Protein abundance in immortalized mouse embryonic fibroblasts [1-242 of 3877]

Whole-cell lysates of immortalized mouse embryonic fibroblasts were analysed by label-free proteomics. These cells served as controls in a study of the mitochondrial matrix proteases CLPP and LONP1 and had been treated with a non-targeting siRNA for 48 hours.

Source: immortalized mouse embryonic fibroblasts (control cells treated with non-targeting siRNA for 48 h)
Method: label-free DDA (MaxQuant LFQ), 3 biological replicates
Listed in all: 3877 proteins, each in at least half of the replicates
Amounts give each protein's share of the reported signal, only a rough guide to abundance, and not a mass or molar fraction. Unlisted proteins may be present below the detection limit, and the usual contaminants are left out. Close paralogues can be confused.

Actg1 (Actin, cytoplasmic 2)  2.3%
Myh9 (Myosin-9)  1.9%
Eef1a1 (Elongation factor 1-alpha 1)  1.3%
Vim (Vimentin)  1.3%
Hsp90ab1 (Heat shock protein HSP 90-beta)  1.2%
Eef2 (Elongation factor 2)  1.1%
Plec (Plectin)  1%
Hspa8 (Heat shock cognate 71 kDa protein)  1%
Flna (Filamin-A)  0.88%
H2bc4/H2bc18/H2bc9/… (Histone H2B type 1-C/E/G)  0.78%
Tubb4b (Tubulin beta-4B chain)  0.76%
Pkm (Pyruvate kinase PKM)  0.72%
Gapdh (Glyceraldehyde-3-phosphate dehydrogenase)  0.64%
Tuba1b (Tubulin alpha-1B chain)  0.63%
Flnb (Filamin-B)  0.63%
Lgals1 (Galectin-1)  0.57%
Tpm1 (Tropomyosin alpha-1 chain)  0.51%
Msn (Moesin)  0.48%
Actn4 (Alpha-actinin-4)  0.45%
Eno1 (Alpha-enolase)  0.44%
H4c1 (Histone H4)  0.42%
Cltc (Clathrin heavy chain 1)  0.42%
Vcp (Transitional endoplasmic reticulum ATPase)  0.4%
Fasn (Fatty acid synthase)  0.38%
Hsp90aa1 (Heat shock protein HSP 90-alpha)  0.37%
Hnrnpa2b1 (Heterogeneous nuclear ribonucleoproteins A2/B1)  0.37%
Anxa2 (Annexin A2)  0.37%
Hsp90b1 (Endoplasmin)  0.37%
Hist1h2ap/Hist1h2ao/Hist1h2an/… (Histone H2A type 1-P)  0.37%
Stip1 (Stress-induced-phosphoprotein 1)  0.36%
Ncl (Nucleolin)  0.36%
Serpinh1 (Serpin H1)  0.36%
Cfl1 (Cofilin-1)  0.35%
Eif4a1 (Eukaryotic initiation factor 4A-I)  0.35%
Lmna (Prelamin-A/C)  0.35%
Aldoa (Fructose-bisphosphate aldolase A)  0.34%
Flnc (Filamin-C)  0.33%
Anxa1 (Annexin A1)  0.33%
Ppia (Peptidyl-prolyl cis-trans isomerase A)  0.33%
Vcl (Vinculin)  0.33%
Hnrnpa3 (Heterogeneous nuclear ribonucleoprotein A3)  0.32%
H3c2 (Histone H3.2)  0.32%
Nme2 (Nucleoside diphosphate kinase B)  0.32%
Dync1h1 (Cytoplasmic dynein 1 heavy chain 1)  0.31%
Pdia3 (Protein disulfide-isomerase A3)  0.31%
Eif3a (Eukaryotic translation initiation factor 3 subunit A)  0.31%
Hnrnpa1 (Heterogeneous nuclear ribonucleoprotein A1)  0.31%
Ywhae (14-3-3 protein epsilon)  0.31%
Hspa5 (Endoplasmic reticulum chaperone BiP)  0.3%
Eef1g (Elongation factor 1-gamma)  0.3%
Sptan1 (Spectrin alpha chain, non-erythrocytic 1)  0.29%
Rps3a (Small ribosomal subunit protein eS1)  0.29%
Pgk1 (Phosphoglycerate kinase 1)  0.29%
Pgam1 (Phosphoglycerate mutase 1)  0.28%
Rps4x (Small ribosomal subunit protein eS4)  0.28%
Hnrnpk (Heterogeneous nuclear ribonucleoprotein K)  0.28%
Tln1 (Talin-1)  0.27%
Mybbp1a (Myb-binding protein 1A)  0.27%
Calr (Calreticulin)  0.27%
P4hb (Protein disulfide-isomerase)  0.27%
Rpl3 (Large ribosomal subunit protein uL3)  0.26%
Ddx5 (Probable ATP-dependent RNA helicase DDX5)  0.26%
Cct8 (T-complex protein 1 subunit theta)  0.26%
Ywhaz (14-3-3 protein zeta/delta)  0.26%
Rps27a (Ubiquitin-ribosomal protein eS31 fusion protein)  0.26%
Cct2 (T-complex protein 1 subunit beta)  0.25%
Sptbn1 (Spectrin beta chain, non-erythrocytic 1)  0.25%
Rpl5 (Large ribosomal subunit protein uL18)  0.25%
Actn1 (Alpha-actinin-1)  0.24%
Actc1/Acta1 (Actin, alpha cardiac muscle 1)  0.24%
Rpl4 (Large ribosomal subunit protein uL4)  0.24%
Ran (GTP-binding nuclear protein Ran)  0.23%
Cct5 (T-complex protein 1 subunit epsilon)  0.23%
Anxa5 (Annexin A5)  0.22%
Npm1 (Nucleophosmin)  0.22%
Rack1 (Small ribosomal subunit protein RACK1)  0.22%
Pabpc1 (Polyadenylate-binding protein 1)  0.22%
Cct3 (T-complex protein 1 subunit gamma)  0.22%
Tcp1 (T-complex protein 1 subunit alpha)  0.22%
Prdx1 (Peroxiredoxin-1)  0.22%
Uba1 (Ubiquitin-like modifier-activating enzyme 1)  0.21%
Rps3 (Small ribosomal subunit protein uS3)  0.21%
Ldha (L-lactate dehydrogenase A chain)  0.21%
Rpl19 (Large ribosomal subunit protein eL19)  0.21%
Atp5f1a (ATP synthase F(1) complex subunit alpha, mitochondrial)  0.21%
Hnrnpu (Heterogeneous nuclear ribonucleoprotein U)  0.21%
Myh10 (Myosin-10)  0.21%
Mdh2 (Malate dehydrogenase, mitochondrial)  0.2%
S100a6 (Protein S100-A6)  0.2%
Hspa9 (Stress-70 protein, mitochondrial)  0.19%
Eef1d (Elongation factor 1-delta)  0.19%
Cse1l (Exportin-2)  0.19%
Pfn1 (Profilin-1)  0.19%
Rpl15 (Large ribosomal subunit protein eL15)  0.19%
Cct6a (T-complex protein 1 subunit zeta)  0.19%
Phgdh (D-3-phosphoglycerate dehydrogenase)  0.19%
Cct4 (T-complex protein 1 subunit delta)  0.19%
Hspa4 (Heat shock 70 kDa protein 4)  0.18%
Rps7 (Small ribosomal subunit protein eS7)  0.18%
Psat1 (Phosphoserine aminotransferase)  0.18%
Col1a1 (Collagen alpha-1(I) chain)  0.17%
Myl6 (Myosin light polypeptide 6)  0.17%
Rpl10/Rpl10l (Large ribosomal subunit protein uL16)  0.17%
Rps18 (Small ribosomal subunit protein uS13)  0.17%
Iqgap1 (Ras GTPase-activating-like protein IQGAP1)  0.17%
Arhgdia (Rho GDP-dissociation inhibitor 1)  0.17%
Eprs1 (Bifunctional glutamate/proline--tRNA ligase)  0.17%
Anxa3 (Annexin A3)  0.17%
Tars1 (Threonine--tRNA ligase 1, cytoplasmic)  0.17%
Tpi1 (Triosephosphate isomerase)  0.17%
Serbp1 (SERPINE1 mRNA-binding protein 1)  0.17%
Fscn1 (Fascin)  0.17%
Ddx39a (ATP-dependent RNA helicase DDX39A)  0.17%
Tpm4 (Tropomyosin alpha-4 chain)  0.16%
Rpl6 (Large ribosomal subunit protein eL6)  0.16%
Gdi2 (Rab GDP dissociation inhibitor beta)  0.16%
Nono (Non-POU domain-containing octamer-binding protein)  0.16%
Atp5f1b (ATP synthase F(1) complex catalytic subunit beta, mitochondrial)  0.16%
Pa2g4 (Proliferation-associated protein 2G4)  0.16%
Acly (ATP-citrate synthase)  0.16%
St13 (Hsc70-interacting protein)  0.16%
Rps11 (Small ribosomal subunit protein uS17)  0.16%
Ddx3x/D1Pas1 (ATP-dependent RNA helicase DDX3X)  0.16%
Vars1 (Valine--tRNA ligase)  0.16%
Tkt (Transketolase)  0.16%
Rps17 (Small ribosomal subunit protein eS17)  0.16%
Nes (Nestin)  0.16%
Tpt1 (Translationally-controlled tumor protein)  0.15%
Aars1 (Alanine--tRNA ligase, cytoplasmic)  0.15%
Wdr1 (WD repeat-containing protein 1)  0.15%
Kpnb1 (Importin subunit beta-1)  0.15%
Iars1 (Isoleucine--tRNA ligase, cytoplasmic)  0.15%
Rps6 (Small ribosomal subunit protein eS6)  0.15%
Rplp0 (Large ribosomal subunit protein uL10)  0.15%
Rps8 (Small ribosomal subunit protein eS8)  0.15%
Rps10 (Small ribosomal subunit protein eS10)  0.15%
Hnrnpm (Heterogeneous nuclear ribonucleoprotein M)  0.15%
Gsn (Gelsolin)  0.15%
Rbbp7 (Histone-binding protein RBBP7)  0.14%
Sfpq (Splicing factor, proline- and glutamine-rich)  0.14%
Rpsa (Small ribosomal subunit protein uS2)  0.14%
Hspd1 (60 kDa heat shock protein, mitochondrial)  0.14%
Ywhah (14-3-3 protein eta)  0.14%
Impdh2 (Inosine-5'-monophosphate dehydrogenase 2)  0.14%
Ddx21 (Nucleolar RNA helicase 2)  0.14%
Eif4g1 (Eukaryotic translation initiation factor 4 gamma 1)  0.14%
Hnrnph1 (Heterogeneous nuclear ribonucleoprotein H)  0.14%
Eif5a/Eif5a2 (Eukaryotic translation initiation factor 5A-1)  0.14%
Rpl27 (Large ribosomal subunit protein eL27)  0.14%
Set (Protein SET)  0.14%
Tagln (Transgelin)  0.14%
Slc25a5 (ADP/ATP translocase 2)  0.14%
Sars1 (Serine--tRNA ligase, cytoplasmic)  0.14%
Tagln2 (Transgelin-2)  0.14%
Rps5 (Small ribosomal subunit protein uS7)  0.13%
Nars1 (Asparagine--tRNA ligase, cytoplasmic)  0.13%
Rbis (Ribosomal biogenesis factor)  0.13%
Ahcy (Adenosylhomocysteinase)  0.13%
Rps2 (Small ribosomal subunit protein uS5)  0.13%
Hnrnpf (Heterogeneous nuclear ribonucleoprotein F)  0.13%
Hmgb2 (High mobility group protein B2)  0.13%
Rps9 (Small ribosomal subunit protein uS4)  0.13%
Mif (Macrophage migration inhibitory factor)  0.13%
Gmps (GMP synthase [glutamine-hydrolyzing])  0.13%
Lmnb1 (Lamin-B1)  0.13%
Anxa6 (Annexin A6)  0.13%
Dhx9 (ATP-dependent RNA helicase A)  0.13%
Shmt2 (Serine hydroxymethyltransferase, mitochondrial)  0.13%
Calu (Calumenin)  0.13%
Hnrnpa0 (Heterogeneous nuclear ribonucleoprotein A0)  0.13%
Snd1 (Staphylococcal nuclease domain-containing protein 1)  0.13%
Ipo5 (Importin-5)  0.13%
Ppp1ca (Serine/threonine-protein phosphatase PP1-alpha catalytic subunit)  0.12%
Rars1 (Arginine--tRNA ligase, cytoplasmic)  0.12%
Eif3c (Eukaryotic translation initiation factor 3 subunit C)  0.12%
Ppp2r1a (Serine/threonine-protein phosphatase 2A 65 kDa regulatory subunit A alpha isoform)  0.12%
Ganab (Neutral alpha-glucosidase AB)  0.12%
Tubb5 (Tubulin beta-5 chain)  0.12%
Rpl18a (Large ribosomal subunit protein eL20)  0.12%
Atic (Bifunctional purine biosynthesis protein ATIC)  0.12%
Rpl32 (Large ribosomal subunit protein eL32)  0.12%
Rplp2 (Large ribosomal subunit protein P2)  0.12%
Rps12 (Small ribosomal subunit protein eS12)  0.12%
Hmgb1 (High mobility group protein B1)  0.12%
Cct7 (T-complex protein 1 subunit eta)  0.12%
Hsph1 (Heat shock protein 105 kDa)  0.12%
Lars1 (Leucine--tRNA ligase, cytoplasmic)  0.12%
Snrnp200 (U5 small nuclear ribonucleoprotein 200 kDa helicase)  0.12%
Eif2s3x (Eukaryotic translation initiation factor 2 subunit 3, X-linked)  0.12%
Myl12b (Myosin regulatory light chain 12B)  0.11%
Psmd2 (26S proteasome non-ATPase regulatory subunit 2)  0.11%
Cad (Multifunctional protein CAD)  0.11%
Gars1 (Glycine--tRNA ligase)  0.11%
Nedd4 (E3 ubiquitin-protein ligase NEDD4)  0.11%
Prpf8 (Pre-mRNA-processing-splicing factor 8)  0.11%
Vps35 (Vacuolar protein sorting-associated protein 35)  0.11%
Cap1 (Adenylyl cyclase-associated protein 1)  0.11%
Rpl7a (Large ribosomal subunit protein eL8)  0.11%
Ybx1 (Y-box-binding protein 1)  0.11%
Rpl8 (Large ribosomal subunit protein uL2)  0.11%
Myo1c (Unconventional myosin-Ic)  0.11%
Fkbp4 (Peptidyl-prolyl cis-trans isomerase FKBP4)  0.11%
Rpl12 (Large ribosomal subunit protein uL11)  0.11%
Prdx4 (Peroxiredoxin-4)  0.11%
Mtx2 (Metaxin-2)  0.11%
Rpl37a (Large ribosomal subunit protein eL43)  0.11%
Rps16 (Small ribosomal subunit protein uS9)  0.11%
G3bp1 (Ras GTPase-activating protein-binding protein 1)  0.11%
Rpl10a (Large ribosomal subunit protein uL1)  0.11%
Rps13 (Small ribosomal subunit protein uS15)  0.1%
Ywhag (14-3-3 protein gamma)  0.1%
Rpl30 (Large ribosomal subunit protein eL30)  0.1%
Prep (Prolyl endopeptidase)  0.1%
Rpl13a (Large ribosomal subunit protein uL13)  0.1%
Pgd (6-phosphogluconate dehydrogenase, decarboxylating)  0.1%
Rpl23a (Large ribosomal subunit protein uL23)  0.1%
Esd (S-formylglutathione hydrolase)  0.1%
Pcbp1 (Poly(rC)-binding protein 1)  0.099%
Fabp5 (Fatty acid-binding protein 5)  0.099%
Txn (Thioredoxin)  0.099%
Rps26 (Small ribosomal subunit protein eS26)  0.099%
Calm3/Calm2/Calm1/… (Calmodulin-3)  0.099%
Cand1 (Cullin-associated NEDD8-dissociated protein 1)  0.099%
Rpl21 (Large ribosomal subunit protein eL21)  0.098%
Asns (Asparagine synthetase [glutamine-hydrolyzing])  0.098%
Ehd1 (EH domain-containing protein 1)  0.097%
Rpl7 (Large ribosomal subunit protein uL30)  0.097%
Ddb1 (DNA damage-binding protein 1)  0.097%
Septin2 (Septin-2)  0.097%
Eif3b (Eukaryotic translation initiation factor 3 subunit B)  0.097%
Hnrnpl (Heterogeneous nuclear ribonucleoprotein L)  0.096%
Akr1b1 (Aldo-keto reductase family 1 member B1)  0.096%
Rpl31 (Large ribosomal subunit protein eL31)  0.096%
Hint1 (Adenosine 5'-monophosphoramidase HINT1)  0.096%
Gpi (Glucose-6-phosphate isomerase)  0.095%
Nme1 (Nucleoside diphosphate kinase A)  0.095%
Copa (Coatomer subunit alpha)  0.094%
Rps14 (Small ribosomal subunit protein uS11)  0.094%
Lgals3 (Galectin-3)  0.094%
Psmd11 (26S proteasome non-ATPase regulatory subunit 11)  0.094%
Gstp1/Gstp2 (Glutathione S-transferase P 1)  0.094%
Hdlbp (Vigilin)  0.094%

Cytoskeletal proteins lead the list: cytoplasmic actin, non-muscle myosin-9, vimentin, plectin and filamins. Serpin H1, the collagen chaperone, also ranks high, as expected for fibroblasts.